Title: Protein content of human MCF-10A non-tumorigenic breast epithelial cells [1-488 of 3416]

MCF-10A is a spontaneously immortalized, non-tumorigenic human mammary epithelial line with basal-like features, widely used as a non-cancerous comparison for breast cancer cell lines. Whole-cell pellets were lysed in SDS, digested with trypsin and analysed by data-independent acquisition mass spectrometry. Here it serves as the control for two triple-negative breast cancer lines.

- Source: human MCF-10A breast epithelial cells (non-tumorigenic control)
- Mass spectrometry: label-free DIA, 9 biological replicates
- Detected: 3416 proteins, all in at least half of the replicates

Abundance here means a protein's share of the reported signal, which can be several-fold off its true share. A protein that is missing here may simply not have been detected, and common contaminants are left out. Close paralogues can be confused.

rank	symbol	name	share (ppm)
1	H2BC21	Histone H2B type 2-E	42000
2	H2AX	Histone H2AX	32000
3	H4C1	Histone H4	31000
4	ACTB/ACTG1	Actin, cytoplasmic 1	22000
5	S100A6	Protein S100-A6	21000
6	H3-3A	Histone H3.3	20000
7	S100A2	Protein S100-A2	13000
8	POTEF	POTE ankyrin domain family member F	12000
9	SERPINB5	Serpin B5	9800
10	RPS27A	Ubiquitin-ribosomal protein eS31 fusion protein	8300
11	GAPDH	Glyceraldehyde-3-phosphate dehydrogenase	8300
12	ATP5F1A	ATP synthase F(1) complex subunit alpha, mitochondrial	7100
13	LDHA	L-lactate dehydrogenase A chain	6900
14	ANXA2	Annexin A2	6800
15	NCL	Nucleolin	6600
16	ENO1	Alpha-enolase	6100
17	KRT18	Keratin, type I cytoskeletal 18	5600
18	RPL4	Large ribosomal subunit protein uL4	5400
19	NPM1	Nucleophosmin	5300
20	PKM	Pyruvate kinase PKM	5000
21	H2BC12L	Histone H2B type F-S	4800
22	GSTP1	Glutathione S-transferase P	4700
23	S100A11	Protein S100-A11	4600
24	PARK7	Parkinson disease protein 7	4500
25	HSPA5	Endoplasmic reticulum chaperone BiP	4400
26	EEF1A1	Elongation factor 1-alpha 1	4400
27	HSP90AA1	Heat shock protein HSP 90-alpha	4200
28	YWHAE	14-3-3 protein epsilon	4100
29	S100A8	Protein S100-A8	4000
30	HSPD1	60 kDa heat shock protein, mitochondrial	4000
31	CSE1L	Exportin-2	3900
32	HSPE1	10 kDa heat shock protein, mitochondrial	3700
33	H1-4	Histone H1.4	3500
34	STOM	Stomatin	3400
35	PPIA	Peptidyl-prolyl cis-trans isomerase A	3200
36	TUBB6	Tubulin beta-6 chain	3100
37	PFN1	Profilin-1	3100
38	MT2A	Metallothionein-2	3000
39	TUBA4A	Tubulin alpha-4A chain	3000
40	H2AC4/H2AC25	Histone H2A type 1-B/E	2800
41	HSPA8	Heat shock cognate 71 kDa protein	2800
42	HSP90B1	Endoplasmin	2800
43	S100A9	Protein S100-A9	2700
44	TUBA1A	Tubulin alpha-1A chain	2600
45	YWHAZ	14-3-3 protein zeta/delta	2500
46	H1-5	Histone H1.5	2500
47	SLC25A5	ADP/ATP translocase 2	2400
48	VIM	Vimentin	2400
49	TUBB3	Tubulin beta-3 chain	2400
50	HNRNPA2B1	Heterogeneous nuclear ribonucleoproteins A2/B1	2400
51	HSD17B4	Peroxisomal multifunctional enzyme type 2	2300
52	PRDX1	Peroxiredoxin-1	2300
53	CTSD	Cathepsin D	2300
54	KRT8	Keratin, type II cytoskeletal 8	2300
55	LGALS1	Galectin-1	2200
56	TXN	Thioredoxin	2200
57	TAGLN2	Transgelin-2	2200
58	TUBB	Tubulin beta chain	2100
59	EIF5A	Eukaryotic translation initiation factor 5A-1	2100
60	TUBB4B	Tubulin beta-4B chain	2100
61	NME2	Nucleoside diphosphate kinase B	2100
62	AHNAK	Neuroblast differentiation-associated protein AHNAK	2100
63	SOD2	Superoxide dismutase [Mn], mitochondrial	2100
64	S100A10	Protein S100-A10	2000
65	TRAP1	Heat shock protein 75 kDa, mitochondrial	2000
66	ALDOA	Fructose-bisphosphate aldolase A	1900
67	HSP90AB1	Heat shock protein HSP 90-beta	1900
68	MIF	Macrophage migration inhibitory factor	1900
69	ANXA5	Annexin A5	1800
70	ATP5F1B	ATP synthase F(1) complex subunit beta, mitochondrial	1800
71	TPI1	Triosephosphate isomerase	1800
72	PPIB	Peptidyl-prolyl cis-trans isomerase B	1800
73	SFN	14-3-3 protein sigma	1800
74	HSPA9	Stress-70 protein, mitochondrial	1800
75	RPL13A	Large ribosomal subunit protein uL13	1800
76	CALM1/CALM2/CALM3	Calmodulin-1	1700
77	VDAC1	Non-selective voltage-gated ion channel VDAC1	1700
78	PRDX4	Peroxiredoxin-4	1600
79	RACK1	Small ribosomal subunit protein RACK1	1600
80	KRT7	Keratin, type II cytoskeletal 7	1600
81	DEK	Protein DEK	1600
82	RPLP2	Large ribosomal subunit protein P2	1600
83	RPS25	Small ribosomal subunit protein eS25	1600
84	LDHB	L-lactate dehydrogenase B chain	1600
85	RPS4X	Small ribosomal subunit protein eS4, X isoform	1600
86	H2AC21	Histone H2A type 2-B	1500
87	EEF2	Elongation factor 2	1500
88	PLEC	Plectin	1500
89	TPM3	Tropomyosin alpha-3 chain	1500
90	FTH1	Ferritin heavy chain	1500
91	PDIA3	Protein disulfide-isomerase A3	1400
92	RPL10A	Large ribosomal subunit protein uL1	1400
93	HNRNPC	Heterogeneous nuclear ribonucleoproteins C1/C2	1400
94	RPL8	Large ribosomal subunit protein uL2	1400
95	SPCS3	Signal peptidase complex subunit 3	1400
96	RPL18	Large ribosomal subunit protein eL18	1400
97	H2AZ2	Histone H2A.V	1400
98	MDH2	Malate dehydrogenase, mitochondrial	1400
99	RAN	GTP-binding nuclear protein Ran	1400
100	PGK1	Phosphoglycerate kinase 1	1300
101	ANXA1	Annexin A1	1300
102	AHNAK2	Protein AHNAK2	1300
103	YWHAG	14-3-3 protein gamma	1300
104	RPL12	Large ribosomal subunit protein uL11	1300
105	CFL1	Cofilin-1	1300
106	LMNA	Prelamin-A/C	1200
107	SLC25A3	Solute carrier family 25 member 3	1200
108	HNRNPU	Heterogeneous nuclear ribonucleoprotein U	1200
109	RPS3A	Small ribosomal subunit protein eS1	1200
110	RANBP1	Ran-specific GTPase-activating protein	1200
111	PRDX2	Peroxiredoxin-2	1200
112	TMSB4X	Thymosin beta-4	1200
113	RPS20	Small ribosomal subunit protein uS10	1200
114	RPL31	Large ribosomal subunit protein eL31	1200
115	RPS18	Small ribosomal subunit protein uS13	1200
116	RPL15	Large ribosomal subunit protein eL15	1200
117	RPL35A	Large ribosomal subunit protein eL33	1200
118	HSPB1	Heat shock protein beta-1	1200
119	ACAT1	Acetyl-CoA acetyltransferase, mitochondrial	1200
120	HNRNPA1	Heterogeneous nuclear ribonucleoprotein A1	1100
121	RPL11	Large ribosomal subunit protein uL5	1100
122	RPS3	Small ribosomal subunit protein uS3	1100
123	PRDX6	Peroxiredoxin-6	1100
124	RPSA	Small ribosomal subunit protein uS2	1100
125	MYL6	Myosin light polypeptide 6	1100
126	DCTN2	Dynactin subunit 2	1100
127	CANX	Calnexin	1100
128	HNRNPD	Heterogeneous nuclear ribonucleoprotein D0	1100
129	RPL14	Large ribosomal subunit protein eL14	1100
130	HNRNPK	Heterogeneous nuclear ribonucleoprotein K	1100
131	RPL29	Large ribosomal subunit protein eL29	1100
132	P4HB	Protein disulfide-isomerase	1100
133	RPS9	Small ribosomal subunit protein uS4	1100
134	RPS2	Small ribosomal subunit protein uS5	1100
135	RPS13	Small ribosomal subunit protein uS15	1000
136	S100A16	Protein S100-A16	1000
137	RPL7A	Large ribosomal subunit protein eL8	1000
138	RPL10	Large ribosomal subunit protein uL16	1000
139	RPL23	Large ribosomal subunit protein uL14	1000
140	DSP	Desmoplakin	1000
141	CALR	Calreticulin	1000
142	G3BP1	Ras GTPase-activating protein-binding protein 1	1000
143	RPS6	Small ribosomal subunit protein eS6	1000
144	RPL36	Large ribosomal subunit protein eL36	1000
145	RPL6	Large ribosomal subunit protein eL6	1000
146	FASN	Fatty acid synthase	1000
147	RPL27A	Large ribosomal subunit protein uL15	1000
148	TKT	Transketolase	1000
149	PLP2	Proteolipid protein 2	1000
150	PTMA	Prothymosin alpha	990
151	RPL13	Large ribosomal subunit protein eL13	990
152	CCT4	T-complex protein 1 subunit delta	980
153	RPS15	Small ribosomal subunit protein uS19	970
154	RPL17	Large ribosomal subunit protein uL22	970
155	RPL5	Large ribosomal subunit protein uL18	950
156	RPL23A	Large ribosomal subunit protein uL23	950
157	RPL26	Large ribosomal subunit protein uL24	950
158	RPL19	Large ribosomal subunit protein eL19	950
159	SFPQ	Splicing factor, proline- and glutamine-rich	940
160	VDAC2	Non-selective voltage-gated ion channel VDAC2	940
161	PDHA1	Pyruvate dehydrogenase E1 component subunit alpha, somatic form, mitochondrial	920
162	RPS7	Small ribosomal subunit protein eS7	920
163	MYL9	Myosin regulatory light polypeptide 9	910
164	HNRNPAB	Heterogeneous nuclear ribonucleoprotein A/B	910
165	RPS14	Small ribosomal subunit protein uS11	910
166	PSAP	Prosaposin	900
167	FBL	rRNA 2'-O-methyltransferase fibrillarin	900
168	ANPEP	Aminopeptidase N	900
169	RPL35	Large ribosomal subunit protein uL29	900
170	EZR	Ezrin	900
171	RPL3	Large ribosomal subunit protein uL3	890
172	RPS16	Small ribosomal subunit protein uS9	890
173	SOD1	Superoxide dismutase [Cu-Zn]	890
174	MACROH2A1	Core histone macro-H2A.1	890
175	RPS8	Small ribosomal subunit protein eS8	880
176	ST13	Hsc70-interacting protein	880
177	LRPPRC	Leucine-rich PPR motif-containing protein, mitochondrial	870
178	RPS15A	Small ribosomal subunit protein uS8	860
179	RPL7	Large ribosomal subunit protein uL30	860
180	RPS11	Small ribosomal subunit protein uS17	860
181	S100A14	Protein S100-A14	850
182	XPNPEP3	Xaa-Pro aminopeptidase 3	850
183	RPL27	Large ribosomal subunit protein eL27	840
184	RPL34	Large ribosomal subunit protein eL34	830
185	BCAP31	B-cell receptor-associated protein 31	830
186	PRDX5	Peroxiredoxin-5, mitochondrial	820
187	RPL18A	Large ribosomal subunit protein eL20	820
188	POLD1	DNA polymerase delta catalytic subunit	810
189	RPS26	Small ribosomal subunit protein eS26	810
190	RPS19	Small ribosomal subunit protein eS19	810
191	RPS28	Small ribosomal subunit protein eS28	810
192	CTSB	Cathepsin B	810
193	RPLP0	Large ribosomal subunit protein uL10	800
194	FLNA	Filamin-A	800
195	ARF3/ARF1	ADP-ribosylation factor 3	800
196	PDHB	Pyruvate dehydrogenase E1 component subunit beta, mitochondrial	800
197	RPS27	Small ribosomal subunit protein eS27	800
198	PCBP2	Poly(rC)-binding protein 2	790
199	ERP44	Endoplasmic reticulum resident protein 44	790
200	ACO2	Aconitate hydratase, mitochondrial	790
201	HINT1	Adenosine 5'-monophosphoramidase HINT1	780
202	RPL22	Large ribosomal subunit protein eL22	780
203	AHSA1	Activator of 90 kDa heat shock protein ATPase homolog 1	780
204	EIF4A1	Eukaryotic initiation factor 4A-I	780
205	BSG	Basigin	780
206	RPS21	Small ribosomal subunit protein eS21	770
207	MYH9	Myosin-9	770
208	GOT2	Aspartate aminotransferase, mitochondrial	770
209	PSMA4	Proteasome subunit alpha type-4	760
210	MYO1C	Unconventional myosin-Ic	760
211	MAT2A	S-adenosylmethionine synthase isoform type-2	760
212	GPX1	Glutathione peroxidase 1	750
213	LARP1	La-related protein 1	750
214	GPI	Glucose-6-phosphate isomerase	750
215	FSCN1	Fascin	750
216	RAB10	Ras-related protein Rab-10	740
217	PTGES3	Prostaglandin E synthase 3	740
218	SSBP1	Single-stranded DNA-binding protein, mitochondrial	730
219	SRC	Proto-oncogene tyrosine-protein kinase Src	720
220	PDIA6	Protein disulfide-isomerase A6	720
221	RPL28	Large ribosomal subunit protein eL28	720
222	RPL30	Large ribosomal subunit protein eL30	720
223	AK4	Adenylate kinase 4, mitochondrial	720
224	AK2	Adenylate kinase 2, mitochondrial	710
225	YWHAB	14-3-3 protein beta/alpha	700
226	HNRNPM	Heterogeneous nuclear ribonucleoprotein M	700
227	RPL24	Large ribosomal subunit protein eL24	700
228	HADHB	Trifunctional enzyme subunit beta, mitochondrial	700
229	LONP1	Lon protease homolog, mitochondrial	690
230	CS	Citrate synthase, mitochondrial	690
231	ATP5PB	ATP synthase peripheral stalk subunit b, mitochondrial	690
232	CHID1	Chitinase domain-containing protein 1	690
233	HADHA	Trifunctional enzyme subunit alpha, mitochondrial	680
234	TM9SF4	Transmembrane 9 superfamily member 4	680
235	EIF4A3	Eukaryotic initiation factor 4A-III	680
236	PHB2	Prohibitin-2	680
237	FH	Fumarate hydratase, mitochondrial	680
238	RPS12	Small ribosomal subunit protein eS12	680
239	HSPA1A/HSPA1B	Heat shock 70 kDa protein 1A	670
240	DARS1	Aspartate--tRNA ligase, cytoplasmic	670
241	ACTN4	Alpha-actinin-4	660
242	NNMT	Nicotinamide N-methyltransferase	660
243	NDRG1	Protein NDRG1	650
244	MSN	Moesin	650
245	PYGB	Glycogen phosphorylase, brain form	640
246	RPS5	Small ribosomal subunit protein uS7	640
247	SCP2	Sterol carrier protein 2	640
248	TUFM	Elongation factor Tu, mitochondrial	640
249	EEF1B2	Elongation factor 1-beta	640
250	CCT2	T-complex protein 1 subunit beta	630
251	GLUD1	Glutamate dehydrogenase 1, mitochondrial	630
252	SET	Protein SET	620
253	MCCC2	Methylcrotonoyl-CoA carboxylase beta chain, mitochondrial	620
254	C1QBP	Complement component 1 Q subcomponent-binding protein, mitochondrial	610
255	ATP5F1C	ATP synthase F(1) complex subunit gamma, mitochondrial	610
256	FLNB	Filamin-B	610
257	RTN4	Reticulon-4	610
258	NDUFB5	NADH dehydrogenase [ubiquinone] 1 beta subcomplex subunit 5, mitochondrial	610
259	YBX1	Y-box-binding protein 1	610
260	MGST1	Microsomal glutathione S-transferase 1	610
261	PGAM1	Phosphoglycerate mutase 1	610
262	MTCH2	Mitochondrial carrier homolog 2	600
263	SNRPA1	U2 small nuclear ribonucleoprotein A'	600
264	SLC25A13	Electrogenic aspartate/glutamate antiporter SLC25A13, mitochondrial	600
265	HNRNPA3	Heterogeneous nuclear ribonucleoprotein A3	590
266	PRDX3	Thioredoxin-dependent peroxide reductase, mitochondrial	590
267	PEBP1	Phosphatidylethanolamine-binding protein 1	590
268	PHB1	Prohibitin 1	590
269	TCP1	T-complex protein 1 subunit alpha	590
270	PTBP1	Polypyrimidine tract-binding protein 1	580
271	IDH1	Isocitrate dehydrogenase [NADP] cytoplasmic	580
272	ANXA8	Annexin A8	580
273	LAMP1	Lysosome-associated membrane glycoprotein 1	570
274	SSR1	Translocon-associated protein subunit alpha	570
275	ETFB	Electron transfer flavoprotein subunit beta	560
276	HSPA4	Heat shock 70 kDa protein 4	560
277	HNRNPR	Heterogeneous nuclear ribonucleoprotein R	560
278	EEF1D	Elongation factor 1-delta	560
279	XRCC6	X-ray repair cross-complementing protein 6	560
280	LAMB3	Laminin subunit beta-3	550
281	CCT8	T-complex protein 1 subunit theta	550
282	CCT6A	T-complex protein 1 subunit zeta	550
283	HDGF	Hepatoma-derived growth factor	550
284	PARP1	Poly [ADP-ribose] polymerase 1	550
285	HNRNPH1	Heterogeneous nuclear ribonucleoprotein H	550
286	FDPS	Farnesyl pyrophosphate synthase	550
287	UQCRC1	Cytochrome b-c1 complex subunit 1, mitochondrial	540
288	RHOA	Transforming protein RhoA	540
289	GRPEL1	GrpE protein homolog 1, mitochondrial	540
290	CLIC1	Chloride intracellular channel protein 1	540
291	GANAB	Neutral alpha-glucosidase AB	530
292	YWHAQ	14-3-3 protein theta	530
293	COX5B	Cytochrome c oxidase subunit 5B, mitochondrial	520
294	MDH1	Malate dehydrogenase, cytoplasmic	520
295	PDIA4	Protein disulfide-isomerase A4	520
296	EEF1G	Elongation factor 1-gamma	520
297	DLD	Dihydrolipoyl dehydrogenase, mitochondrial	520
298	FKBP1A	Peptidyl-prolyl cis-trans isomerase FKBP1A	520
299	ACTR3	Actin-related protein 3	520
300	SRSF2	Serine/arginine-rich splicing factor 2	510
301	HADH	Hydroxyacyl-coenzyme A dehydrogenase, mitochondrial	510
302	HMGB1	High mobility group protein B1	510
303	SRP72	Signal recognition particle subunit SRP72	510
304	NIPSNAP2	Protein NipSnap homolog 2	510
305	ACSL1	Long-chain-fatty-acid--CoA ligase 1	510
306	ATP5MG	ATP synthase F(0) complex subunit g, mitochondrial	510
307	ATP5ME	ATP synthase F(0) complex subunit e, mitochondrial	500
308	STIP1	Stress-induced-phosphoprotein 1	500
309	SLC3A2	Amino acid transporter heavy chain SLC3A2	500
310	SUMO2	Small ubiquitin-related modifier 2	500
311	SHMT2	Serine hydroxymethyltransferase, mitochondrial	500
312	FAU	Ubiquitin-like FUBI-ribosomal protein eS30 fusion protein	500
313	PTGES	Prostaglandin E synthase	500
314	MTHFD2	Bifunctional methylenetetrahydrofolate dehydrogenase/cyclohydrolase, mitochondrial	500
315	CDC40	Pre-mRNA-processing factor 17	490
316	SRSF3	Serine/arginine-rich splicing factor 3	490
317	NUCKS1	Nuclear ubiquitous casein and cyclin-dependent kinase substrate 1	480
318	CCT5	T-complex protein 1 subunit epsilon	480
319	MYL12B/MYL12A	Myosin regulatory light chain 12B	480
320	CCT3	T-complex protein 1 subunit gamma	480
321	TXNDC12	Thioredoxin domain-containing protein 12	480
322	PCBP1	Poly(rC)-binding protein 1	480
323	GDI2	Rab GDP dissociation inhibitor beta	480
324	SQOR	Sulfide:quinone oxidoreductase, mitochondrial	480
325	SEC61A1	Protein transport protein Sec61 subunit alpha isoform 1	480
326	ATP5PO	ATP synthase peripheral stalk subunit OSCP, mitochondrial	480
327	NACA	Nascent polypeptide-associated complex subunit alpha, muscle-specific form	480
328	FUS	RNA-binding protein FUS	480
329	JUP	Junction plakoglobin	480
330	SUB1	Activated RNA polymerase II transcriptional coactivator p15	470
331	CMBL	Carboxymethylenebutenolidase homolog	470
332	FKBP5	Peptidyl-prolyl cis-trans isomerase FKBP5	470
333	DHX9	ATP-dependent RNA helicase A	470
334	ETFA	Electron transfer flavoprotein subunit alpha, mitochondrial	470
335	PRKCSH	Glucosidase 2 subunit beta	470
336	UQCRFS1	Cytochrome b-c1 complex subunit Rieske, mitochondrial	470
337	RBBP4	Histone-binding protein RBBP4	470
338	ATP1A1	Sodium/potassium-transporting ATPase subunit alpha-1	470
339	SERBP1	SERPINE1 mRNA-binding protein 1	470
340	SRSF6	Serine/arginine-rich splicing factor 6	470
341	SLC25A1	Tricarboxylate transport protein, mitochondrial	460
342	RPL37A	Large ribosomal subunit protein eL43	460
343	HARS1	Histidine--tRNA ligase, cytoplasmic	460
344	AHCY	Adenosylhomocysteinase	460
345	CKMT1A	Creatine kinase U-type, mitochondrial	460
346	OLA1	Obg-like ATPase 1	460
347	PA2G4	Proliferation-associated protein 2G4	460
348	ATP5F1D	ATP synthase F(1) complex subunit delta, mitochondrial	460
349	DSG2	Desmoglein-2	460
350	ALDH9A1	4-trimethylaminobutyraldehyde dehydrogenase	460
351	DDOST	Dolichyl-diphosphooligosaccharide--protein glycosyltransferase 48 kDa subunit	460
352	MYDGF	Myeloid-derived growth factor	450
353	RAE1	mRNA export factor RAE1	450
354	CDC42	Cell division control protein 42 homolog	450
355	RPL36A	Large ribosomal subunit protein eL42	450
356	TMSB10	Thymosin beta-10	450
357	VCL	Vinculin	450
358	DDX39B	Spliceosome RNA helicase DDX39B	450
359	TPM4	Tropomyosin alpha-4 chain	440
360	ATP5PD	ATP synthase peripheral stalk subunit d, mitochondrial	440
361	IDH3A	Isocitrate dehydrogenase [NAD] subunit alpha, mitochondrial	440
362	RAC1	Ras-related C3 botulinum toxin substrate 1	440
363	ACLY	ATP-citrate synthase	440
364	RPS10	Small ribosomal subunit protein eS10	440
365	SEC24C	Protein transport protein Sec24C	440
366	ECHS1	Enoyl-CoA hydratase, mitochondrial	440
367	UNC45A	Protein unc-45 homolog A	440
368	ACTN1	Alpha-actinin-1	440
369	LAMA3	Laminin subunit alpha-3	440
370	STMN1	Stathmin	430
371	CKAP4	Cytoskeleton-associated protein 4	430
372	COTL1	Coactosin-like protein	430
373	ARHGDIA	Rho GDP-dissociation inhibitor 1	430
374	CAST	Calpastatin	430
375	PLS3	Plastin-3	430
376	SH3BGRL3	SH3 domain-binding glutamic acid-rich-like protein 3	430
377	CHCHD3	MICOS complex subunit MIC19	430
378	HNRNPL	Heterogeneous nuclear ribonucleoprotein L	430
379	CD59	CD59 glycoprotein	420
380	IMPDH2	Inosine-5'-monophosphate dehydrogenase 2	420
381	XRCC5	X-ray repair cross-complementing protein 5	420
382	DHCR7	7-dehydrocholesterol reductase	420
383	SYNCRIP	Heterogeneous nuclear ribonucleoprotein Q	420
384	RPS29	Small ribosomal subunit protein uS14	420
385	ARPC5	Actin-related protein 2/3 complex subunit 5	420
386	IARS2	Isoleucine--tRNA ligase, mitochondrial	420
387	ARL6IP5	PRA1 family protein 3	420
388	DDX17	Probable ATP-dependent RNA helicase DDX17	410
389	CCT7	T-complex protein 1 subunit eta	410
390	SERPINH1	Serpin H1	410
391	BANF1	Barrier-to-autointegration factor	410
392	ITGB4	Integrin beta-4	410
393	BDH1	D-beta-hydroxybutyrate dehydrogenase, mitochondrial	410
394	PFKP	ATP-dependent 6-phosphofructokinase, platelet type	410
395	APRT	Adenine phosphoribosyltransferase	410
396	PABPC1	Polyadenylate-binding protein 1	400
397	SRSF1	Serine/arginine-rich splicing factor 1	400
398	PRKDC	DNA-dependent protein kinase catalytic subunit	400
399	ARL8B	ADP-ribosylation factor-like protein 8B	400
400	UBA1	Ubiquitin-like modifier-activating enzyme 1	400
401	NONO	Non-POU domain-containing octamer-binding protein	400
402	LAMP2	Lysosome-associated membrane glycoprotein 2	400
403	CLTC	Clathrin heavy chain 1	400
404	CSTB	Cystatin-B	400
405	ATP5F1E/ATP5F1EP2	ATP synthase F(1) complex subunit epsilon, mitochondrial	400
406	CTNNA1	Catenin alpha-1	400
407	UGGT1	UDP-glucose:glycoprotein glucosyltransferase 1	400
408	CAV1	Caveolin-1	390
409	RAB1B	Ras-related protein Rab-1B	390
410	RPL21	Large ribosomal subunit protein eL21	390
411	SFXN1	Sideroflexin-1	390
412	ILF3	Interleukin enhancer-binding factor 3	390
413	DDT	D-dopachrome decarboxylase	390
414	CAP1	Adenylyl cyclase-associated protein 1	380
415	HMGB2	High mobility group protein B2	380
416	PTMS	Parathymosin	380
417	TSPO	Translocator protein	380
418	GNB1	Guanine nucleotide-binding protein G(I)/G(S)/G(T) subunit beta-1	380
419	SNRPD2	Small nuclear ribonucleoprotein Sm D2	380
420	HARS2	Histidine--tRNA ligase, mitochondrial	380
421	CAND1	Cullin-associated NEDD8-dissociated protein 1	380
422	HYOU1	Hypoxia up-regulated protein 1	380
423	COX4I1	Cytochrome c oxidase subunit 4 isoform 1, mitochondrial	380
424	SEPTIN11	Septin-11	380
425	SMARCA5	SWI/SNF-related matrix-associated actin-dependent regulator of chromatin subfamily A member 5	380
426	GGPS1	Geranylgeranyl pyrophosphate synthase	370
427	VPS29	Vacuolar protein sorting-associated protein 29	370
428	GNAI2	Guanine nucleotide-binding protein G(i) subunit alpha-2	370
429	PPP2R1A	Serine/threonine-protein phosphatase 2A 65 kDa regulatory subunit A alpha isoform	370
430	SLC7A5	Large neutral amino acids transporter small subunit 1	370
431	RPL9	Large ribosomal subunit protein uL6	370
432	SUCLG1	Succinate--CoA ligase [ADP/GDP-forming] subunit alpha, mitochondrial	370
433	TALDO1	Transaldolase	370
434	DYNLL1	Dynein light chain 1, cytoplasmic	370
435	ALDH3A2	Aldehyde dehydrogenase family 3 member A2	370
436	FUBP1	Far upstream element-binding protein 1	370
437	PPA2	Inorganic pyrophosphatase 2, mitochondrial	370
438	SDHA	Succinate dehydrogenase [ubiquinone] flavoprotein subunit, mitochondrial	360
439	EIF4G1	Eukaryotic translation initiation factor 4 gamma 1	360
440	STT3A	Dolichyl-diphosphooligosaccharide--protein glycosyltransferase subunit STT3A	360
441	RPL32	Large ribosomal subunit protein eL32	360
442	DPYSL2	Dihydropyrimidinase-related protein 2	360
443	MVP	Major vault protein	360
444	TXNDC5	Thioredoxin domain-containing protein 5	360
445	HK1	Hexokinase-1	360
446	DPP7	Dipeptidyl peptidase 2	360
447	UQCRC2	Cytochrome b-c1 complex subunit 2, mitochondrial	350
448	UBE2N	Ubiquitin-conjugating enzyme E2 N	350
449	ACOT7	Cytosolic acyl coenzyme A thioester hydrolase	350
450	UGP2	UTP--glucose-1-phosphate uridylyltransferase	350
451	ARPC3	Actin-related protein 2/3 complex subunit 3	350
452	ITGA3	Integrin alpha-3	350
453	IQGAP1	Ras GTPase-activating-like protein IQGAP1	350
454	NDUFS1	NADH-ubiquinone oxidoreductase 75 kDa subunit, mitochondrial	350
455	RAB3D	Ras-related protein Rab-3D	350
456	VDAC3	Non-selective voltage-gated ion channel VDAC3	350
457	ACADM	Medium-chain specific acyl-CoA dehydrogenase, mitochondrial	350
458	NPC2	NPC intracellular cholesterol transporter 2	350
459	EPRS1	Bifunctional glutamate/proline--tRNA ligase	350
460	MATR3	Matrin-3	350
461	ATP5PF	ATP synthase peripheral stalk subunit F6, mitochondrial	350
462	CLTB	Clathrin light chain B	350
463	KPNB1	Importin subunit beta-1	340
464	HEATR1	HEAT repeat-containing protein 1	340
465	RPS17	Small ribosomal subunit protein eS17	340
466	PSMB4	Proteasome subunit beta type-4	340
467	PGD	6-phosphogluconate dehydrogenase, decarboxylating	340
468	BZW1	eIF5-mimic protein 2	340
469	TCOF1	Treacle protein	340
470	GSTO1	Glutathione S-transferase omega-1	340
471	LMNB1	Lamin-B1	340
472	RPN1	Dolichyl-diphosphooligosaccharide--protein glycosyltransferase subunit 1	340
473	DECR1	2,4-dienoyl-CoA reductase [(3E)-enoyl-CoA-producing], mitochondrial	340
474	KHDRBS1	KH domain-containing, RNA-binding, signal transduction-associated protein 1	340
475	CAPG	Macrophage-capping protein	340
476	PKP3	Plakophilin-3	340
477	ADSS2	Adenylosuccinate synthetase isozyme 2	340
478	ATP5IF1	ATPase inhibitor, mitochondrial	330
479	COX5A	Cytochrome c oxidase subunit 5A, mitochondrial	330
480	ACTR2	Actin-related protein 2	330
481	VCP	Transitional endoplasmic reticulum ATPase	330
482	ADH5	Alcohol dehydrogenase class-3	330
483	COA6	Cytochrome c oxidase assembly factor 6 homolog	330
484	DSTN	Destrin	330
485	DLST	Dihydrolipoyllysine-residue succinyltransferase component of 2-oxoglutarate dehydrogenase complex, mitochondrial	330
486	HNRNPH3	Heterogeneous nuclear ribonucleoprotein H3	330
487	EIF6	Eukaryotic translation initiation factor 6	330
488	THEM6	Protein THEM6	330

Core histones and cytoplasmic actin lead the list, as expected for an SDS lysate that solubilizes chromatin. S100 proteins (S100A6, S100A2, S100A8, S100A9) and serpin B5 (maspin) rank unusually high, in keeping with the basal epithelial character of this line, and keratin 18 is also prominent. The nine replicates are three independent pellets, each analysed three times.